# PF07_0021 – Uncharacterized protein PF07_0021 in Plasmodium falciparum

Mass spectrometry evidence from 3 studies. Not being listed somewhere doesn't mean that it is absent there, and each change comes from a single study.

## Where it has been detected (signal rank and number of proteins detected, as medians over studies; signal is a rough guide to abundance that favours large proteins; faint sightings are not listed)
cultured cells: no. 2600 of 4100 (1 study)
gametocytes: no. 2700 of 4300 (1 study)

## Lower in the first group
Plasmodium falciparum gametocytes in cultured human red blood cells | GD1 knockout vs wild type, day 3 | 1.6-fold (n=5)

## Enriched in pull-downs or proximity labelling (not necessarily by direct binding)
streptavidin pull-downs from Plasmodium falciparum PfPhIL1-BirA-GFP blood-stage parasites vs streptavidin pull-downs from Plasmodium falciparum 3D7 blood-stage parasites | PhIL1-BirA-GFP with biotin vs wild-type 3D7 with biotin | 6.4-fold (n=2)
streptavidin pull-downs from Plasmodium falciparum 3D7-iGP stage III gametocytes grown in human erythrocytes | SPM3-BirA*-GFP pull-down vs parental control pull-down | 2.7-fold (n=3)